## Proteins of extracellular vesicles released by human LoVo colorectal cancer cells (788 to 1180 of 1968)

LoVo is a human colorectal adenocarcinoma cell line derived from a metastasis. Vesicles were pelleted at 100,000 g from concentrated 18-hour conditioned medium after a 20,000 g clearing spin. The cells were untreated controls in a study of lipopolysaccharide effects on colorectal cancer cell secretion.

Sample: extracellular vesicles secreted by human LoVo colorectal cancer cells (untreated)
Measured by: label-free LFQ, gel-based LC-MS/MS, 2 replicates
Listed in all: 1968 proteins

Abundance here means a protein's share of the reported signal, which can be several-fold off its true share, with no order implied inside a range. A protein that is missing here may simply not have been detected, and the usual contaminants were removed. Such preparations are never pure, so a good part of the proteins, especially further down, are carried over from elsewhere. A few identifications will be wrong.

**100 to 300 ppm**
AGL, Glycogen debranching enzyme  known location: cytoplasm
AIMP2, Aminoacyl tRNA synthase complex-interacting multifunctional protein 2  known location: cytoplasm and cytosol
AK2, Adenylate kinase 2, mitochondrial  known location: mitochondrion
AP1G1, AP-1 complex subunit gamma-1  known location: Golgi and cytoplasmic vesicle
APEH, Acylamino-acid-releasing enzyme  known location: cytoplasm
ATP1B1, Sodium/potassium-transporting ATPase subunit beta-1  known location: cell membrane and apical cell membrane
ATP2A2/ATP2A3, Sarcoplasmic/endoplasmic reticulum calcium ATPase 2  known location: endoplasmic reticulum and sarcoplasmic reticulum membrane
ATP6AP2, Renin receptor  known location: endoplasmic reticulum and lysosome
B4GALT4, Beta-1,4-galactosyltransferase 4  known location: Golgi and secreted
BZW2, eIF5-mimic protein 1  known location: cytoplasm
CAB39, Calcium-binding protein 39  known location: cytoplasm
CAPNS1/CAPNS2, Calpain small subunit 1  known location: cytoplasm and cell membrane
CASK, Peripheral plasma membrane protein CASK  known location: nucleus and cytoplasm
CCPG1, Cell cycle progression protein 1  known location: cytoplasmic granule membrane
CDCP1, CUB domain-containing protein 1  known location: cell membrane and secreted
CORO1B, Coronin-1B  known location: cytoplasm and cytoskeleton
CPSF1, Cleavage and polyadenylation specificity factor subunit 1  known location: nucleus and nucleoplasm
CROCC, Rootletin  known location: cytoplasm and cytoskeleton
CSPG4, Chondroitin sulfate proteoglycan 4  known location: cell membrane and apical cell membrane
CSRP1, Cysteine and glycine-rich protein 1  known location: nucleus
CTPS1, CTP synthase 1  known location: cytoplasm and cytosol
CXADR, Coxsackievirus and adenovirus receptor  known location: cell membrane and basolateral cell membrane
CYCS, Cytochrome c  known location: mitochondrion
DAZAP1, DAZ-associated protein 1  known location: cytoplasm and nucleus
DLD, Dihydrolipoyl dehydrogenase, mitochondrial  known location: mitochondrion and nucleus
DNAJC3, DnaJ homolog subfamily C member 3  known location: endoplasmic reticulum
EEF1B2, Elongation factor 1-beta
EEF1E1, Eukaryotic translation elongation factor 1 epsilon-1  known location: cytoplasm and cytosol
EIF4A2, Eukaryotic initiation factor 4A-II
EIF4E/EIF4E1B, Eukaryotic translation initiation factor 4E  known location: cytoplasm and p-body
EIF5B, Eukaryotic translation initiation factor 5B  known location: cytoplasm
ELOC, Elongin-C  known location: nucleus
EPB41, Protein 4.1  known location: cytoplasm and cytoskeleton
EPHB2, Ephrin type-B receptor 2  known location: cell membrane and cell projection
EWSR1, RNA-binding protein EWS  known location: nucleus and cytoplasm
FARSA, Phenylalanine--tRNA ligase alpha subunit  known location: cytoplasm
FH, Fumarate hydratase, mitochondrial  known location: mitochondrion and cytoplasm
GCLC, Glutamate--cysteine ligase catalytic subunit
GLOD4, Glyoxalase domain-containing protein 4  known location: mitochondrion
GLRX3, Glutaredoxin-3  known location: cytoplasm and cytosol
GOLGA7, Golgin subfamily A member 7  known location: Golgi
HAT1, Histone acetyltransferase type B catalytic subunit  known location: nucleus and mitochondrion
HDAC2, Histone deacetylase 2  known location: nucleus and cytoplasm
HNRNPA3, Heterogeneous nuclear ribonucleoprotein A3  known location: nucleus
HNRNPDL, Heterogeneous nuclear ribonucleoprotein D-like  known location: nucleus and cytoplasm
IQGAP2, Ras GTPase-activating-like protein IQGAP2
ITPA, Inosine triphosphate pyrophosphatase  known location: cytoplasm
KPNA2, Importin subunit alpha-1  known location: cytoplasm and nucleus
LIPG, Endothelial lipase  known location: secreted
MAL2, Protein MAL2  known location: cell membrane and apical cell membrane
MAPK1/MAPK4, Mitogen-activated protein kinase 1  known location: cytoplasm and cytoskeleton
MAPRE1, Microtubule-associated protein RP/EB family member 1  known location: cytoplasm and cytoskeleton
MAT2B, Methionine adenosyltransferase 2 subunit beta
MVB12B, Multivesicular body subunit 12B  known location: endosome and late endosome membrane
MYBBP1A, Myb-binding protein 1A  known location: cytoplasm and nucleus
MYL12A/MYL12B/MYL9, Myosin regulatory light chain 12A
NAA50, N-alpha-acetyltransferase 50  known location: cytoplasm and nucleus
NAP1L4, Nucleosome assembly protein 1-like 4  known location: nucleus and cytoplasm
NAPA, Alpha-soluble NSF attachment protein  known location: cell membrane
NCBP1, Nuclear cap-binding protein subunit 1  known location: nucleus and cytoplasm
NCSTN, Nicastrin  known location: membrane and cytoplasmic vesicle membrane
NUTF2, Nuclear transport factor 2  known location: cytoplasm and cytosol
OCLN, Occludin  known location: cell membrane and cell junction
PAFAH1B1, Platelet-activating factor acetylhydrolase IB subunit beta  known location: cytoplasm and cytoskeleton
PDXK, Pyridoxal kinase  known location: cytoplasm and cytosol
PGM1, Phosphoglucomutase-1  known location: cytoplasm
PITPNB, Phosphatidylinositol transfer protein beta isoform  known location: Golgi and endoplasmic reticulum
PLBD2, Putative phospholipase B-like 2  known location: lysosome
PLEKHB2, Pleckstrin homology domain-containing family B member 2  known location: recycling endosome membrane
POLR2A, DNA-directed RNA polymerase II subunit RPB1  known location: nucleus and cytoplasm
PPP3CA, Protein phosphatase 3 catalytic subunit alpha  known location: cytoplasm and cell membrane
PRKAR1A, cAMP-dependent protein kinase type I-alpha regulatory subunit  known location: cell membrane
PRPS1, Ribose-phosphate pyrophosphokinase 1
PRSS23, Serine protease 23  known location: secreted
PSMC3, 26S proteasome regulatory subunit 6A  known location: cytoplasm and nucleus
PSMD4, 26S proteasome non-ATPase regulatory subunit 4
PTGES3, Prostaglandin E synthase 3  known location: cytoplasm
PURA, Transcriptional activator protein Pur-alpha  known location: nucleus
RAB2A, Ras-related protein Rab-2A  known location: endoplasmic reticulum and melanosome
RBBP7, Histone-binding protein RBBP7  known location: nucleus
RECQL, ATP-dependent DNA helicase Q1  known location: nucleus
RHOF, Rho-related GTP-binding protein RhoF  known location: cell membrane and cytoplasm
RPL9, Large ribosomal subunit protein uL6  known location: cytoplasm
RPS21, Small ribosomal subunit protein eS21  known location: cytoplasm and cytosol
SBDS, Ribosome maturation protein SBDS  known location: cytoplasm and nucleus
SCARB1, Scavenger receptor class B member 1  known location: cell membrane and membrane
SDHA, Succinate dehydrogenase [ubiquinone] flavoprotein subunit, mitochondrial  known location: mitochondrion
SEC23A, Protein transport protein Sec23A  known location: cytoplasmic vesicle and copii-coated vesicle membrane
SEC31A, Protein transport protein Sec31A  known location: cytoplasm and cytoplasmic vesicle
SEPTIN11, Septin-11  known location: cytoplasm and cytoskeleton
SERBP1, SERPINE1 mRNA-binding protein 1  known location: cytoplasm and nucleus
SF3A3, Splicing factor 3A subunit 3  known location: nucleus
SLC38A2, Sodium-coupled neutral amino acid symporter 2  known location: cell membrane
SLC44A2, Choline transporter-like protein 2  known location: cell membrane and mitochondrion
SNRNP40, U5 small nuclear ribonucleoprotein 40 kDa protein  known location: nucleus
SOD3, Extracellular superoxide dismutase [Cu-Zn]  known location: secreted and extracellular space
SPAST, Spastin  known location: membrane and endoplasmic reticulum
SRSF3, Serine/arginine-rich splicing factor 3  known location: nucleus and cytoplasm
SRSF6, Serine/arginine-rich splicing factor 6  known location: nucleus
TBCA, Tubulin-specific chaperone A  known location: cytoplasm and cytoskeleton
TJP1, Tight junction protein 1  known location: cell membrane and cell junction
TMED10, Transmembrane emp24 domain-containing protein 10  known location: endoplasmic reticulum and Golgi
TOLLIP, Toll-interacting protein  known location: cytoplasm and endosome
TOP2A, DNA topoisomerase 2-alpha  known location: cytoplasm and nucleus
TPM1, Tropomyosin alpha-1 chain  known location: cytoplasm and cytoskeleton
UBE2D3, Ubiquitin-conjugating enzyme E2 D3  known location: cell membrane and endosome membrane
UBE2L3, Ubiquitin-conjugating enzyme E2 L3  known location: nucleus and cytoplasm
UGP2, UTP--glucose-1-phosphate uridylyltransferase  known location: cytoplasm
UNC45A, Protein unc-45 homolog A  known location: cytoplasm and perinuclear region
UPF1, Regulator of nonsense transcripts 1  known location: cytoplasm and p-body
VAT1, Synaptic vesicle membrane protein VAT-1 homolog  known location: cytoplasm and mitochondrion
VTA1, Vacuolar protein sorting-associated protein VTA1 homolog  known location: cytoplasm and endosome membrane
WDR18, WD repeat-containing protein 18  known location: nucleus and nucleolus
YES1/FGR, Tyrosine-protein kinase Yes  known location: cell membrane and cytoplasm
YKT6, Synaptobrevin homolog YKT6  known location: cytoplasm and cytosol
ZC3HAV1/PARP12, Zinc finger CCCH-type antiviral protein 1  known location: cytoplasm and nucleus

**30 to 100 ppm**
A2ML1, Alpha-2-macroglobulin-like protein 1  known location: secreted
AASDHPPT, L-aminoadipate-semialdehyde dehydrogenase-phosphopantetheinyl transferase  known location: cytoplasm and cytosol
ABI1, Abl interactor 1  known location: cytoplasm and nucleus
ACAA2, 3-ketoacyl-CoA thiolase, mitochondrial  known location: mitochondrion
ACAT1, Acetyl-CoA acetyltransferase, mitochondrial  known location: mitochondrion
ACOT7, Cytosolic acyl coenzyme A thioester hydrolase  known location: cytoplasm and cytosol
ACSL4, Long-chain-fatty-acid--CoA ligase 4  known location: mitochondrion and peroxisome
ACSS2, Acetyl-coenzyme A synthetase, cytoplasmic  known location: cytoplasm and cytosol
ADGRE5, Adhesion G protein-coupled receptor E5  known location: cell membrane and secreted
ADH5, Alcohol dehydrogenase class-3  known location: cytoplasm
ADSL, Adenylosuccinate lyase
AGO2, Protein argonaute-2  known location: cytoplasm and p-body
AKR1A1, Aldo-keto reductase family 1 member A1  known location: cytoplasm and cytosol
AKR1C3, Aldo-keto reductase family 1 member C3  known location: cytoplasm
ALDH16A1, Aldehyde dehydrogenase family 16 member A1
ALDOC, Fructose-bisphosphate aldolase C
ANP32A/ANP32D/ANP32CP, Acidic leucine-rich nuclear phosphoprotein 32 family member A  known location: nucleus and cytoplasm
AP2A2, AP-2 complex subunit alpha-2  known location: cell membrane and membrane
AP2S1, AP-2 complex subunit sigma  known location: cell membrane and membrane
APLP2, Amyloid beta precursor like protein 2  known location: cell membrane and nucleus
ARF6, ADP-ribosylation factor 6  known location: cytoplasm and cytosol
ATP6V0D1, V-type proton ATPase subunit d 1  known location: membrane and lysosome
ATP6V1B2, V-type proton ATPase subunit B, brain isoform  known location: apical cell membrane and melanosome
ATP6V1E1/ATP6V1E2, V-type proton ATPase subunit E 1  known location: apical cell membrane and cytoplasmic vesicle
ATXN10, Ataxin-10  known location: cytoplasm and perinuclear region
BAG2, BAG family molecular chaperone regulator 2
BCAP31, B-cell receptor-associated protein 31  known location: endoplasmic reticulum
BLVRA, Biliverdin reductase A  known location: cytoplasm and cytosol
CALB2/CALB1, Calretinin  known location: synapse and cell projection
CALCOCO2, Calcium-binding and coiled-coil domain-containing protein 2  known location: cytoplasm and perinuclear region
CALR, Calreticulin  known location: endoplasmic reticulum and cytoplasm
CAPN2, Calpain-2 catalytic subunit  known location: cytoplasm and cell membrane
CEACAM6, Cell adhesion molecule CEACAM6  known location: cell membrane and apical cell membrane
CHD4, Chromodomain-helicase-DNA-binding protein 4  known location: nucleus and cytoplasm
CHMP6, Charged multivesicular body protein 6  known location: endomembrane system and endosome membrane
CKAP4, Cytoskeleton-associated protein 4  known location: endoplasmic reticulum and cell membrane
CLDN2, Claudin-2  known location: cell junction and tight junction
CMTM6, CKLF-like MARVEL transmembrane domain-containing protein 6  known location: cell membrane and early endosome membrane
COPS2, COP9 signalosome complex subunit 2  known location: cytoplasm and nucleus
COPS5, COP9 signalosome complex subunit 5  known location: cytoplasm and cytosol
CPSF6, Cleavage and polyadenylation specificity factor subunit 6  known location: nucleus and nucleoplasm
CSNK1A1/CSNK1A1L, Casein kinase I isoform alpha  known location: cytoplasm and cytoskeleton
CSNK2A1/CSNK2A3, Casein kinase II subunit alpha  known location: nucleus
CSTB, Cystatin-B  known location: cytoplasm and nucleus
CSTF1, Cleavage stimulation factor subunit 1  known location: nucleus
CTSC, Dipeptidyl peptidase 1  known location: lysosome
CTSV/CTSL3P/CTSK, Cathepsin L2  known location: lysosome
CTTN, Src substrate cortactin  known location: cytoplasm and cytoskeleton
DBI, Acyl-CoA-binding protein  known location: endoplasmic reticulum and Golgi
DCPS, m7GpppX diphosphatase  known location: cytoplasm and nucleus
DCTN1, Dynactin subunit 1  known location: cytoplasm and cytoskeleton
DCTN2, Dynactin subunit 2  known location: cytoplasm and cytoskeleton
DDAH2, Putative hydrolase DDAH2  known location: cytoplasm and mitochondrion
DDR1/DDR2, Epithelial discoidin domain-containing receptor 1  known location: cell membrane and secreted
DDX23, Probable ATP-dependent RNA helicase DDX23  known location: nucleus and chromosome
DDX42, ATP-dependent RNA helicase DDX42  known location: cytoplasm and nucleus
DNAJB1, DnaJ homolog subfamily B member 1  known location: cytoplasm and nucleus
DNASE2, Deoxyribonuclease-2-alpha  known location: lysosome
DNPEP, Aspartyl aminopeptidase  known location: cytoplasm
DPP3, Dipeptidyl peptidase 3  known location: cytoplasm and cytosol
DPP7, Dipeptidyl peptidase 2  known location: lysosome and cytoplasmic vesicle
DSC2, Desmocollin-2  known location: cell membrane and cell junction
DTYMK, Thymidylate kinase
DYNC1I2, Cytoplasmic dynein 1 intermediate chain 2  known location: cytoplasm and cytoskeleton
DYNC1LI1, Cytoplasmic dynein 1 light intermediate chain 1  known location: cytoplasm and chromosome
EFHD2/EFHD1, EF-hand domain-containing protein D2  known location: membrane raft
EIF2B1, Translation initiation factor eIF2B subunit alpha  known location: cytoplasm and cytosol
EIF3D, Eukaryotic translation initiation factor 3 subunit D  known location: cytoplasm
EIF3H, Eukaryotic translation initiation factor 3 subunit H  known location: cytoplasm
EIF3M, Eukaryotic translation initiation factor 3 subunit M  known location: cytoplasm
EIF4B, Eukaryotic translation initiation factor 4B
EIF4G1, Eukaryotic translation initiation factor 4 gamma 1  known location: cytoplasm and nucleus
EIF5, Eukaryotic translation initiation factor 5  known location: cytoplasm
EIF6, Eukaryotic translation initiation factor 6  known location: cytoplasm and nucleus
ELP1, Elongator complex protein 1  known location: cytoplasm and nucleus
EML4, Echinoderm microtubule-associated protein-like 4  known location: cytoplasm and cytoskeleton
ERO1A, ERO1-like protein alpha  known location: endoplasmic reticulum and Golgi
FAS, Tumor necrosis factor receptor superfamily member 6  known location: cell membrane and membrane raft
FCGBP, IgGFc-binding protein  known location: secreted
FERMT1, Fermitin family homolog 1  known location: cytoplasm and cytoskeleton
FUCA2, Plasma alpha-L-fucosidase  known location: secreted
G6PD, Glucose-6-phosphate 1-dehydrogenase  known location: cytoplasm and cytosol
GALE, UDP-glucose 4-epimerase
GALNT5, Polypeptide N-acetylgalactosaminyltransferase 5  known location: Golgi
GDA, Guanine deaminase
GFUS, GDP-L-fucose synthase
GGCT, Gamma-glutamylcyclotransferase
GIPC1, PDZ domain-containing protein GIPC1  known location: cytoplasm and membrane
GLA, Alpha-galactosidase A  known location: lysosome
GLUD1, Glutamate dehydrogenase 1, mitochondrial  known location: mitochondrion and endoplasmic reticulum
GOT2, Aspartate aminotransferase, mitochondrial  known location: mitochondrion and cell membrane
GPC4/GPC6, Glypican-4  known location: cell membrane and secreted
GPS1, COP9 signalosome complex subunit 1  known location: cytoplasm and nucleus
GSS, Glutathione synthetase
HDLBP, Vigilin  known location: cytoplasm and nucleus
HEPH, Hephaestin  known location: basolateral cell membrane
HK2, Hexokinase-2  known location: mitochondrion and cytoplasm
HLA-A, HLA class I histocompatibility antigen, A alpha chain  known location: cell membrane and endoplasmic reticulum
HMGCS1, Hydroxymethylglutaryl-CoA synthase, cytoplasmic  known location: cytoplasm
HNRNPA0, Heterogeneous nuclear ribonucleoprotein A0  known location: nucleus
HNRNPH3, Heterogeneous nuclear ribonucleoprotein H3  known location: nucleus
HNRNPUL2, Heterogeneous nuclear ribonucleoprotein U-like protein 2  known location: nucleus
HPRT1, Hypoxanthine-guanine phosphoribosyltransferase  known location: cytoplasm
HSPA13, Heat shock 70 kDa protein 13  known location: microsome and endoplasmic reticulum
HSPA4L, Heat shock 70 kDa protein 4L  known location: cytoplasm and nucleus
HUWE1, E3 ubiquitin-protein ligase HUWE1  known location: cytoplasm and nucleus
IGF1R, Insulin-like growth factor 1 receptor  known location: cell membrane
IL1R2, Interleukin-1 receptor type 2  known location: secreted and cell membrane
IMPA1, Inositol monophosphatase 1  known location: cytoplasm
INHBA, Inhibin beta A chain  known location: secreted
IPO9, Importin-9  known location: cytoplasm and nucleus
ITGAV, Integrin alpha-V  known location: cell membrane and cell junction
KIAA0319L, Dyslexia-associated protein KIAA0319-like protein  known location: cytoplasmic granule membrane and Golgi
KLC1, Kinesin light chain 1  known location: cell projection and growth cone
KPNA4, Importin subunit alpha-3  known location: cytoplasm and nucleus
LAMA2, Laminin subunit alpha-2  known location: secreted and extracellular space
LCP1, Plastin-2  known location: cytoplasm and cytoskeleton
LMO7, LIM domain only protein 7
LRRC47, Leucine-rich repeat-containing protein 47
LSM6, U6 snRNA-associated Sm-like protein LSm6  known location: cytoplasm and nucleus
LUC7L2, Putative RNA-binding protein Luc7-like 2  known location: nucleus and nucleoplasm
MAN2A1, Alpha-mannosidase 2  known location: Golgi
MCM2, DNA replication licensing factor MCM2  known location: nucleus and chromosome
MCM6, DNA replication licensing factor MCM6  known location: nucleus and chromosome
MGAT5/CCDC126, Alpha-1,6-mannosylglycoprotein 6-beta-N-acetylglucosaminyltransferase A  known location: Golgi and secreted
MIA, Melanoma-derived growth regulatory protein  known location: secreted
MINPP1, Multiple inositol polyphosphate phosphatase 1  known location: endoplasmic reticulum and secreted
MKI67, Proliferation marker protein Ki-67  known location: chromosome and nucleus
MOB1A, MOB kinase activator 1A
MOV10, Helicase MOV-10  known location: cytoplasm and p-body
MPST, 3-mercaptopyruvate sulfurtransferase  known location: cytoplasm and mitochondrion
MVB12A, Multivesicular body subunit 12A  known location: cytoplasm and nucleus
MYADM, Myeloid-associated differentiation marker  known location: membrane
MYG1, MYG1 exonuclease  known location: nucleus and nucleoplasm
MYH14, Myosin-14
MYO6, Unconventional myosin-VI  known location: Golgi and nucleus
NAA15/NAA16, N-alpha-acetyltransferase 15, NatA auxiliary subunit  known location: cytoplasm and nucleus
NACA, Nascent polypeptide-associated complex subunit alpha  known location: cytoplasm and nucleus
NAP1L1, Nucleosome assembly protein 1-like 1  known location: nucleus and melanosome
NDRG1, Protein NDRG1  known location: cytoplasm and cytosol
NIBAN1, Protein Niban 1  known location: cytoplasm and membrane
NIT2, Omega-amidase NIT2  known location: cytoplasm
NLN, Neurolysin, mitochondrial  known location: mitochondrion and cytoplasm
NMT1/NMT2, Glycylpeptide N-tetradecanoyltransferase 1  known location: cytoplasm and cytosol
NPTN, Neuroplastin  known location: cell membrane and postsynaptic density
NUP37, Nucleoporin Nup37  known location: chromosome and centromere
NXF1, Nuclear RNA export factor 1  known location: nucleus and nucleoplasm
OSBP, Oxysterol-binding protein 1  known location: cytoplasm and cytosol
P4HA1, Prolyl 4-hydroxylase subunit alpha-1  known location: endoplasmic reticulum
PACSIN2, Protein kinase C and casein kinase substrate in neurons protein 2  known location: cytoplasm and cytoskeleton
PAIP1, Polyadenylate-binding protein-interacting protein 1  known location: cytoplasm
PAM, Peptidyl-glycine alpha-amidating monooxygenase  known location: cytoplasmic vesicle and secretory vesicle membrane
PARP4, Protein mono-ADP-ribosyltransferase PARP4  known location: cytoplasm and nucleus
PCBD1, Pterin-4-alpha-carbinolamine dehydratase  known location: cytoplasm and nucleus
PCDH1, Protocadherin-1  known location: cell junction and cell membrane
PCDHAC2, Protocadherin alpha-C2  known location: cell membrane
PCOLCE2, Procollagen C-endopeptidase enhancer 2  known location: secreted
PDCD10, Programmed cell death protein 10  known location: cytoplasm and Golgi
PDLIM5, PDZ and LIM domain protein 5  known location: postsynaptic density and presynapse
PFDN5, Prefoldin subunit 5  known location: nucleus and cytoplasm
PFKL, ATP-dependent 6-phosphofructokinase, liver type  known location: cytoplasm
PFKM, ATP-dependent 6-phosphofructokinase, muscle type  known location: cytoplasm
PGLS, 6-phosphogluconolactonase  known location: cytoplasm
PIK3C2A, Phosphatidylinositol 4-phosphate 3-kinase C2 domain-containing subunit alpha  known location: cell membrane and cytoplasmic vesicle
PKP2, Plakophilin-2  known location: nucleus and cell junction
PLOD2, Procollagen-lysine,2-oxoglutarate 5-dioxygenase 2  known location: rough endoplasmic reticulum membrane
PLS3, Plastin-3  known location: cytoplasm
PMM2, Phosphomannomutase 2  known location: cytoplasm
PNP, Purine nucleoside phosphorylase  known location: cytoplasm
POLR2B, DNA-directed RNA polymerase II subunit RPB2  known location: nucleus
POLR2C, DNA-directed RNA polymerase II subunit RPB3  known location: nucleus
PPID, Peptidyl-prolyl cis-trans isomerase D  known location: cytoplasm and nucleus
PPIL1, Peptidyl-prolyl cis-trans isomerase-like 1  known location: nucleus
PPM1G, Protein phosphatase 1G  known location: cytoplasm and membrane
PPP1CB, Serine/threonine-protein phosphatase PP1-beta catalytic subunit  known location: cytoplasm and nucleus
PPP1R7, Protein phosphatase 1 regulatory subunit 7  known location: nucleus
PPT1, Palmitoyl-protein thioesterase 1  known location: lysosome and secreted
PRDX5, Peroxiredoxin-5, mitochondrial  known location: mitochondrion and cytoplasm
PREP, Prolyl endopeptidase  known location: cytoplasm
PROCR, Endothelial protein C receptor  known location: membrane
PRPF4, U4/U6 small nuclear ribonucleoprotein Prp4  known location: nucleus
PSMB4, Proteasome subunit beta type-4  known location: cytoplasm and nucleus
PSMD14, 26S proteasome non-ATPase regulatory subunit 14
PSMD8, 26S proteasome non-ATPase regulatory subunit 8
PSME3, Proteasome activator complex subunit 3  known location: nucleus and cytoplasm
PTMA, Prothymosin alpha  known location: nucleus
PTPN11, Tyrosine-protein phosphatase non-receptor type 11  known location: cytoplasm and nucleus
PTPRF, Receptor-type tyrosine-protein phosphatase F  known location: membrane
PTTG1IP, Pituitary tumor-transforming gene 1 protein-interacting protein  known location: membrane and cytoplasm
PURB/PURG, Transcriptional regulator protein Pur-beta  known location: nucleus
PYGL, Glycogen phosphorylase, liver form  known location: cytoplasm and cytosol
RAB14, Ras-related protein Rab-14  known location: recycling endosome and early endosome membrane
RAB1A, Ras-related protein Rab-1A  known location: Golgi and endoplasmic reticulum
RAB21, Ras-related protein Rab-21  known location: endoplasmic reticulum and Golgi
RACGAP1, Rac GTPase-activating protein 1  known location: nucleus and cytoplasm
RALA, Ras-related protein Ral-A  known location: cell membrane and cleavage furrow
RBMX, RNA-binding motif protein, X chromosome  known location: nucleus
RCN1, Reticulocalbin-1  known location: endoplasmic reticulum
RHEB, GTP-binding protein Rheb  known location: endomembrane system and lysosome
RHOB, Rho-related GTP-binding protein RhoB  known location: late endosome membrane and cell membrane
RNASET2, Ribonuclease T2  known location: secreted and lysosome
RPA2, Replication protein A 32 kDa subunit  known location: nucleus and pml body
RPL21, Large ribosomal subunit protein eL21  known location: cytoplasm and cytosol
RPL30, Large ribosomal subunit protein eL30  known location: cytoplasm
RPS10/RPS10P5, Small ribosomal subunit protein eS10  known location: cytoplasm and nucleus
RRBP1, Ribosome-binding protein 1  known location: endoplasmic reticulum
RRP9, U3 small nucleolar RNA-interacting protein 2  known location: nucleus and nucleolus
S100A16, Protein S100-A16  known location: nucleus and nucleolus
S100A4, Protein S100-A4  known location: secreted and nucleus
SARNP, SAP domain-containing ribonucleoprotein  known location: nucleus
SART3, Spliceosome associated factor 3, U4/U6 recycling protein  known location: nucleus and nucleoplasm
SCARB2, Lysosome membrane protein 2  known location: lysosome
SDC1, Syndecan-1  known location: membrane and secreted
SDCBP2, Syntenin-2  known location: cytoplasm and nucleus
SEC23B, Protein transport protein Sec23B  known location: cytoplasmic vesicle and copii-coated vesicle membrane
SEC24C, Protein transport protein Sec24C  known location: cytoplasmic vesicle and copii-coated vesicle membrane
SEMA3A, Semaphorin-3A  known location: secreted
SEMA3B, Semaphorin-3B  known location: secreted and endoplasmic reticulum
SEMA4B, Semaphorin-4B  known location: membrane
SERINC1, Serine incorporator 1  known location: endoplasmic reticulum
SF3B2, Splicing factor 3B subunit 2  known location: nucleus
SF3B6, Splicing factor 3B subunit 6  known location: nucleus
SHH, Sonic hedgehog protein  known location: endoplasmic reticulum and Golgi
SLC16A3, Monocarboxylate transporter 4  known location: cell membrane and basolateral cell membrane
SLC38A1, Sodium-coupled neutral amino acid symporter 1  known location: cell membrane
SLC39A10, Zinc transporter ZIP10  known location: cell membrane and apical cell membrane
SLITRK6/SLITRK5, SLIT and NTRK-like protein 6  known location: cell membrane
SMARCA5, SWI/SNF-related matrix-associated actin-dependent regulator of chromatin subfamily A member 5  known location: nucleus and chromosome
SMC2, Structural maintenance of chromosomes protein 2  known location: nucleus and cytoplasm
SMS, Spermine synthase
SNRNP70, U1 small nuclear ribonucleoprotein 70 kDa  known location: nucleus and nucleoplasm
SNRPD3, Small nuclear ribonucleoprotein Sm D3  known location: cytoplasm and cytosol
SNRPE, Small nuclear ribonucleoprotein E  known location: cytoplasm and cytosol
SNX12, Sorting nexin-12  known location: membrane
SNX2, Sorting nexin-2  known location: early endosome membrane and cell projection
SNX3, Sorting nexin-3  known location: early endosome and cytoplasmic vesicle
SOD1, Superoxide dismutase [Cu-Zn]  known location: cytoplasm and nucleus
SRM, Spermidine synthase
SRP68, Signal recognition particle subunit SRP68  known location: cytoplasm and nucleus
SRRT, Serrate RNA effector molecule homolog  known location: nucleus and nucleoplasm
SRSF9, Serine/arginine-rich splicing factor 9  known location: nucleus
STAMBP, STAM-binding protein  known location: nucleus and membrane
STX12, Syntaxin-12  known location: endosome membrane and Golgi
STXBP2, Syntaxin-binding protein 2
STXBP3, Syntaxin-binding protein 3  known location: cytoplasm and cytosol
SUB1, Activated RNA polymerase II transcriptional coactivator p15  known location: nucleus
SYPL1, Synaptophysin-like protein 1  known location: cytoplasmic vesicle membrane and melanosome
TBCB, Tubulin-folding cofactor B  known location: cytoplasm and cytoskeleton
TBCD, Tubulin-specific chaperone D  known location: cell junction and tight junction
TCEA1, Transcription elongation factor A protein 1  known location: nucleus
TFG, Protein TFG  known location: endoplasmic reticulum
THSD4, Thrombospondin type-1 domain-containing protein 4  known location: secreted and extracellular space
TIAL1, Nucleolysin TIAR  known location: nucleus and cytoplasm
TJP2, Tight junction protein 2  known location: cell junction and adherens junction
TM9SF2, Transmembrane 9 superfamily member 2  known location: endosome membrane and Golgi
TMEM59, Transmembrane protein 59  known location: late endosome membrane and lysosome
TMPO, Lamina-associated polypeptide 2, isoform alpha  known location: nucleus and chromosome
TNPO3, Transportin-3  known location: nucleus and cytoplasm
TRAP1, Heat shock protein 75 kDa, mitochondrial  known location: mitochondrion
TRIM25, E3 ubiquitin/ISG15 ligase TRIM25  known location: cytoplasm and stress granule
TSKU, Tsukushi  known location: secreted
TUBA4A, Tubulin alpha-4A chain  known location: cytoplasm and cytoskeleton
TXNRD1, Thioredoxin reductase 1, cytoplasmic  known location: cytoplasm and nucleus
UBA2, SUMO-activating enzyme subunit 2  known location: cytoplasm and nucleus
UBE2K, Ubiquitin-conjugating enzyme E2 K  known location: cytoplasm
UBE2V2, Ubiquitin-conjugating enzyme E2 variant 2
UCHL3, Ubiquitin carboxyl-terminal hydrolase isozyme L3  known location: cytoplasm
UROD, Uroporphyrinogen decarboxylase  known location: cytoplasm and cytosol
VAMP3, Vesicle-associated membrane protein 3  known location: early endosome membrane and recycling endosome membrane
VPS25, Vacuolar protein-sorting-associated protein 25  known location: cytoplasm and endosome membrane
VPS26A, Vacuolar protein sorting-associated protein 26A  known location: cytoplasm and endosome membrane
VPS26B, Vacuolar protein sorting-associated protein 26B  known location: cytoplasm and membrane
WDR77, Methylosome protein WDR77  known location: nucleus and cytoplasm
WDR82, WD repeat-containing protein 82  known location: nucleus and chromosome
XPNPEP1, Xaa-Pro aminopeptidase 1  known location: cytoplasm and cytosol
XPO7, Exportin-7  known location: cytoplasm and nucleus
ZYX, Zyxin  known location: cytoplasm and cytoskeleton